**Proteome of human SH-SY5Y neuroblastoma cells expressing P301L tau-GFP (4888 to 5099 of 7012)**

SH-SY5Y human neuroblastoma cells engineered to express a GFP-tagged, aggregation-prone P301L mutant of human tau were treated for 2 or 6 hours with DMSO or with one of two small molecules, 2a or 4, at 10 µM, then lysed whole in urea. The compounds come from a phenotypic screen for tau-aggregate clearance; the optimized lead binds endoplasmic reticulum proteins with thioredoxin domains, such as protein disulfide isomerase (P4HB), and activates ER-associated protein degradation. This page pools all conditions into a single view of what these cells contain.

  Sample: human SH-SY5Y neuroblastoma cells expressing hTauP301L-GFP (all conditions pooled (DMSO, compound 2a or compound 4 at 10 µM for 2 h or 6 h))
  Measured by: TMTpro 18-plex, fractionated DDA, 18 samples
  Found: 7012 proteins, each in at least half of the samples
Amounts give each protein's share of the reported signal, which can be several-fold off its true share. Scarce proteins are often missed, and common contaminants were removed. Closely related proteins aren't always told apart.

| gene | name | share (ppm) |
| --- | --- | --- |
| WDR59 | GATOR2 complex protein WDR59 | 9 |
| KIF16B | Kinesin-like protein KIF16B | 9 |
| ABHD16A | Phosphatidylserine lipase ABHD16A | 9 |
| RAD54L2 | Helicase ARIP4 | 9 |
| PTGR3 | Prostaglandin reductase 3 | 8.9 |
| CBFA2T2 | Protein CBFA2T2 | 8.9 |
| EPC2 | Enhancer of polycomb homolog 2 | 8.9 |
| STK11IP | Serine/threonine-protein kinase 11-interacting protein | 8.9 |
| RGS10 | Regulator of G-protein signaling 10 | 8.9 |
| SIRT6 | NAD-dependent protein deacylase sirtuin-6 | 8.9 |
| AGAP1 | Arf-GAP with GTPase, ANK repeat and PH domain-containing protein 1 | 8.9 |
| GNG12 | Guanine nucleotide-binding protein G(I)/G(S)/G(O) subunit gamma-12 | 8.9 |
| RNF14 | E3 ubiquitin-protein ligase RNF14 | 8.9 |
| ZBED1 | E3 SUMO-protein ligase ZBED1 | 8.9 |
| DOHH | Deoxyhypusine hydroxylase | 8.9 |
| NFASC | Neurofascin | 8.9 |
| EPC1 | Enhancer of polycomb homolog 1 | 8.8 |
| DTNBP1 | Dysbindin | 8.8 |
| REL | Proto-oncogene c-Rel | 8.8 |
| NAA40 | N-alpha-acetyltransferase 40 | 8.8 |
| SDC2 | Syndecan-2 | 8.8 |
| HTRA2 | Serine protease HTRA2, mitochondrial | 8.8 |
| METTL26 | Methyltransferase-like 26 | 8.8 |
| PRR11 | Proline-rich protein 11 | 8.8 |
| DNPEP | Aspartyl aminopeptidase | 8.8 |
| ING3 | Inhibitor of growth protein 3 | 8.8 |
| REEP3 | Receptor expression-enhancing protein 3 | 8.8 |
| TUBGCP6 | Gamma-tubulin complex component 6 | 8.8 |
| ICE2 | Little elongation complex subunit 2 | 8.8 |
| TOR1A | Torsin-1A | 8.8 |
| GMDS | GDP-mannose 4,6 dehydratase | 8.8 |
| CNOT6 | CCR4-NOT transcription complex subunit 6 | 8.8 |
| ZFAND1 | AN1-type zinc finger protein 1 | 8.8 |
| ERF | ETS domain-containing transcription factor ERF | 8.8 |
| ANO10 | Anoctamin-10 | 8.8 |
| CCNB2 | G2/mitotic-specific cyclin-B2 | 8.8 |
| FMN2 | Formin-2 | 8.7 |
| RHOBTB1 | Rho-related BTB domain-containing protein 1 | 8.7 |
| ANGEL2 | Protein angel homolog 2 | 8.7 |
| PRDM15 | PR domain zinc finger protein 15 | 8.7 |
| GPC1 | Glypican-1 | 8.7 |
| SELENOS | Selenoprotein S | 8.7 |
| FMNL3 | Formin-like protein 3 | 8.7 |
| CRTC1 | CREB-regulated transcription coactivator 1 | 8.7 |
| SHPRH | E3 ubiquitin-protein ligase SHPRH | 8.7 |
| NEURL4 | Neuralized-like protein 4 | 8.6 |
| GTPBP6 | Putative GTP-binding protein 6 | 8.6 |
| CWF19L2 | CWF19-like protein 2 | 8.6 |
| FYN | Tyrosine-protein kinase Fyn | 8.6 |
| ZGPAT | Zinc finger CCCH-type with G patch domain-containing protein | 8.6 |
| ZNF629 | Zinc finger protein 629 | 8.6 |
| KCTD5 | BTB/POZ domain-containing protein KCTD5 | 8.6 |
| HAUS8 | HAUS augmin-like complex subunit 8 | 8.6 |
| PANK2 | Pantothenate kinase 2, mitochondrial | 8.6 |
| MEF2D | Myocyte-specific enhancer factor 2D | 8.6 |
| PDIA5 | Protein disulfide-isomerase A5 | 8.6 |
| ZNF28/ZNF468/ZNF765/… | Zinc finger protein 28 | 8.6 |
| FCHO1 | F-BAR domain only protein 1 | 8.5 |
| FAM210A | Protein FAM210A | 8.5 |
| ZNF740 | Zinc finger protein 740 | 8.5 |
| FUT11 | GDP-fucose protein O-fucosyltransferase 4 | 8.5 |
| PTPN21 | Tyrosine-protein phosphatase non-receptor type 21 | 8.5 |
| ANKS1A | Ankyrin repeat and SAM domain-containing protein 1A | 8.5 |
| KLHL11 | Kelch-like protein 11 | 8.5 |
| ATXN7L3 | Ataxin-7-like protein 3 | 8.5 |
| B4GAT1 | Beta-1,4-glucuronyltransferase 1 | 8.5 |
| SAPCD2 | Suppressor APC domain-containing protein 2 | 8.5 |
| IGF1R | Insulin-like growth factor 1 receptor | 8.5 |
| ADNP2 | Activity-dependent neuroprotector homeobox protein 2 | 8.5 |
| POLG2 | DNA polymerase subunit gamma-2 | 8.5 |
| GPRIN3 | G protein-regulated inducer of neurite outgrowth 3 | 8.5 |
| MED14 | Mediator of RNA polymerase II transcription subunit 14 | 8.5 |
| ABCB8 | Mitochondrial potassium channel ATP-binding subunit | 8.5 |
| ANKRD52 | Serine/threonine-protein phosphatase 6 regulatory ankyrin repeat subunit C | 8.5 |
| ELP4 | Elongator complex protein 4 | 8.5 |
| SMAD1 | Mothers against decapentaplegic homolog 1 | 8.5 |
| SELENOF | Selenoprotein F | 8.5 |
| GHDC | GH3 domain-containing protein | 8.4 |
| NMRAL1 | NmrA-like family domain-containing protein 1 | 8.4 |
| ATF2 | Cyclic AMP-dependent transcription factor ATF-2 | 8.4 |
| MND1 | Meiotic nuclear division protein 1 homolog | 8.4 |
| VPS37B | Vacuolar protein sorting-associated protein 37B | 8.4 |
| IFT70A/IFT70B | Intraflagellar transport protein 70A | 8.4 |
| ZNF292 | Zinc finger protein 292 | 8.4 |
| RAB12 | Ras-related protein Rab-12 | 8.4 |
| PDE3A | cGMP-inhibited 3',5'-cyclic phosphodiesterase 3A | 8.4 |
| ZFP41 | Zinc finger protein 41 homolog | 8.4 |
| SPTY2D1 | Protein SPT2 homolog | 8.4 |
| ATXN7L3B | Ataxin-7-like protein 3B | 8.4 |
| ZFAND6 | AN1-type zinc finger protein 6 | 8.3 |
| FBXO7 | F-box only protein 7 | 8.3 |
| KMT2D | Histone-lysine N-methyltransferase 2D | 8.3 |
| LZTR1 | Leucine-zipper-like transcriptional regulator 1 | 8.3 |
| PICK1 | PRKCA-binding protein | 8.3 |
| PHF21A | PHD finger protein 21A | 8.3 |
| RGS12 | Regulator of G-protein signaling 12 | 8.3 |
| IRF6 | Interferon regulatory factor 6 | 8.3 |
| FAM168A | Protein FAM168A | 8.3 |
| COMMD8 | COMM domain-containing protein 8 | 8.2 |
| UFSP2 | Ufm1-specific protease 2 | 8.2 |
| B3GAT3 | Galactosylgalactosylxylosylprotein 3-beta-glucuronosyltransferase 3 | 8.2 |
| MCU | Calcium uniporter protein, mitochondrial | 8.2 |
| SNX9 | Sorting nexin-9 | 8.2 |
| MRFAP1 | MORF4 family-associated protein 1 | 8.2 |
| FUCA1 | Tissue alpha-L-fucosidase | 8.2 |
| PBX2 | Pre-B-cell leukemia transcription factor 2 | 8.2 |
| TTC14 | Tetratricopeptide repeat protein 14 | 8.2 |
| APBA1 | Amyloid-beta A4 precursor protein-binding family A member 1 | 8.2 |
| ZCCHC17 | Zinc finger CCHC domain-containing protein 17 | 8.2 |
| PBX1 | Pre-B-cell leukemia transcription factor 1 | 8.2 |
| POLE2 | DNA polymerase epsilon subunit 2 | 8.2 |
| NDUFA11 | NADH dehydrogenase [ubiquinone] 1 alpha subcomplex subunit 11 | 8.2 |
| TRABD | TraB domain-containing protein | 8.1 |
| PTPN2 | Tyrosine-protein phosphatase non-receptor type 2 | 8.1 |
| CDC42EP3 | Cdc42 effector protein 3 | 8.1 |
| PLEKHG4 | Puratrophin-1 | 8.1 |
| FAM133B/FAM133A | Protein FAM133B | 8.1 |
| DAGLB | Diacylglycerol lipase-beta | 8.1 |
| XRCC3 | DNA repair protein XRCC3 | 8.1 |
| MRPL42 | Large ribosomal subunit protein mL42 | 8.1 |
| QRSL1 | Glutamyl-tRNA(Gln) amidotransferase subunit A, mitochondrial | 8.1 |
| SUN2 | SUN domain-containing protein 2 | 8.1 |
| FHIP2B | FHF complex subunit HOOK-interacting protein 2B | 8.1 |
| FAM117B | Protein FAM117B | 8 |
| NPC1 | NPC intracellular cholesterol transporter 1 | 8 |
| IGLON5 | IgLON family member 5 | 8 |
| MDP1 | Magnesium-dependent phosphatase 1 | 8 |
| CEP78 | Centrosomal protein of 78 kDa | 8 |
| TBC1D23 | TBC1 domain family member 23 | 8 |
| TOP3B | DNA topoisomerase 3-beta-1 | 8 |
| MARK1 | Serine/threonine-protein kinase MARK1 | 8 |
| RIMBP2 | RIMS-binding protein 2 | 8 |
| NR2F1/NR2F2 | COUP transcription factor 1 | 8 |
| RAD17 | Cell cycle checkpoint protein RAD17 | 8 |
| TANK | TRAF family member-associated NF-kappa-B activator | 8 |
| USP1 | Ubiquitin carboxyl-terminal hydrolase 1 | 7.9 |
| TFB1M | Dimethyladenosine transferase 1, mitochondrial | 7.9 |
| TTC21B | Tetratricopeptide repeat protein 21B | 7.9 |
| SIPA1L2 | Signal-induced proliferation-associated 1-like protein 2 | 7.9 |
| SFT2D2 | Vesicle transport protein SFT2B | 7.9 |
| KIF7 | Kinesin-like protein KIF7 | 7.9 |
| RMND1 | Required for meiotic nuclear division protein 1 homolog | 7.9 |
| CCDC71 | Coiled-coil domain-containing protein 71 | 7.9 |
| POLR3K | DNA-directed RNA polymerase III subunit RPC10 | 7.9 |
| ZNF624/ZNF391/ZNF567/… | Zinc finger protein 624 | 7.9 |
| MLST8 | Target of rapamycin complex subunit LST8 | 7.9 |
| SUPT7L | STAGA complex 65 subunit gamma | 7.9 |
| NT5C3A | Cytosolic 5'-nucleotidase 3A | 7.9 |
| INTS2 | Integrator complex subunit 2 | 7.9 |
| PDK3 | [Pyruvate dehydrogenase (acetyl-transferring)] kinase isozyme 3, mitochondrial | 7.9 |
| PGGT1B | Geranylgeranyl transferase type-1 subunit beta | 7.9 |
| SOX11 | Transcription factor SOX-11 | 7.9 |
| MAP3K1 | Mitogen-activated protein kinase kinase kinase 1 | 7.9 |
| FBXO38 | F-box only protein 38 | 7.9 |
| SFXN2 | Sideroflexin-2 | 7.8 |
| ARAF | Serine/threonine-protein kinase A-Raf | 7.8 |
| RILPL1 | RILP-like protein 1 | 7.8 |
| LIMD1 | LIM domain-containing protein 1 | 7.8 |
| RNASET2 | Ribonuclease T2 | 7.8 |
| REC8 | Meiotic recombination protein REC8 homolog | 7.8 |
| EIF2AK1 | Eukaryotic translation initiation factor 2-alpha kinase 1 | 7.8 |
| TUBA1B | Tubulin alpha-1B chain | 7.8 |
| CEP192 | Centrosomal protein of 192 kDa | 7.8 |
| WDR47 | WD repeat-containing protein 47 | 7.8 |
| COG7 | Conserved oligomeric Golgi complex subunit 7 | 7.8 |
| TMTC3 | Protein O-mannosyl-transferase TMTC3 | 7.8 |
| ARB2A | Cotranscriptional regulator ARB2A | 7.8 |
| ADAM22 | Disintegrin and metalloproteinase domain-containing protein 22 | 7.8 |
| ACE | Angiotensin-converting enzyme | 7.8 |
| ZC3H8 | Zinc finger CCCH domain-containing protein 8 | 7.8 |
| RHPN2/RHPN2P1 | Rhophilin-2 | 7.8 |
| LIN52 | Protein lin-52 homolog | 7.7 |
| AP3M2 | AP-3 complex subunit mu-2 | 7.7 |
| PLCB1 | 1-phosphatidylinositol 4,5-bisphosphate phosphodiesterase beta-1 | 7.7 |
| RAPGEF2 | Rap guanine nucleotide exchange factor 2 | 7.7 |
| OTUD5 | OTU domain-containing protein 5 | 7.7 |
| NAV1 | Neuron navigator 1 | 7.7 |
| BCOR | BCL-6 corepressor | 7.7 |
| CCDC186 | Coiled-coil domain-containing protein 186 | 7.7 |
| WDR4 | tRNA (guanine-N(7)-)-methyltransferase non-catalytic subunit WDR4 | 7.6 |
| FASTKD1 | FAST kinase domain-containing protein 1, mitochondrial | 7.6 |
| MICALL1 | MICAL-like protein 1 | 7.6 |
| TUBA4A | Tubulin alpha-4A chain | 7.6 |
| P3H4 | Endoplasmic reticulum protein SC65 | 7.6 |
| EFNB3 | Ephrin-B3 | 7.6 |
| NFKBIB | NF-kappa-B inhibitor beta | 7.6 |
| PIP4K2A | Phosphatidylinositol 5-phosphate 4-kinase type-2 alpha | 7.6 |
| RAB9A | Ras-related protein Rab-9A | 7.6 |
| ZFC3H1 | Zinc finger C3H1 domain-containing protein | 7.6 |
| LDLR | Low-density lipoprotein receptor | 7.6 |
| NFYB | Nuclear transcription factor Y subunit beta | 7.6 |
| APEH | Acylamino-acid-releasing enzyme | 7.5 |
| INPP4A | Inositol polyphosphate-4-phosphatase type I A | 7.5 |
| NFRKB | Nuclear factor related to kappa-B-binding protein | 7.5 |
| ZSCAN25 | Zinc finger and SCAN domain-containing protein 25 | 7.5 |
| CNOT4 | CCR4-NOT transcription complex subunit 4 | 7.5 |
| POMK | Protein O-mannose kinase | 7.5 |
| SPNS1 | Protein spinster homolog 1 | 7.5 |
| PLCD4 | 1-phosphatidylinositol 4,5-bisphosphate phosphodiesterase delta-4 | 7.5 |
| ID1 | DNA-binding protein inhibitor ID-1 | 7.5 |
| ANAPC4 | Anaphase-promoting complex subunit 4 | 7.5 |
| ASB6 | Ankyrin repeat and SOCS box protein 6 | 7.5 |
| MAVS | Mitochondrial antiviral-signaling protein | 7.5 |
| TRAPPC13 | Trafficking protein particle complex subunit 13 | 7.5 |
| CLSPN | Claspin | 7.5 |
| PNPO | Pyridoxine-5'-phosphate oxidase | 7.4 |
| PDZD11 | PDZ domain-containing protein 11 | 7.4 |
| RRM2B | Ribonucleoside-diphosphate reductase subunit M2 B | 7.4 |
| CCDC127 | Coiled-coil domain-containing protein 127 | 7.4 |
| PPIC | Peptidyl-prolyl cis-trans isomerase C | 7.4 |
| NUDT15 | Nucleotide triphosphate diphosphatase NUDT15 | 7.4 |
| AURKAIP1 | Small ribosomal subunit protein mS38 | 7.4 |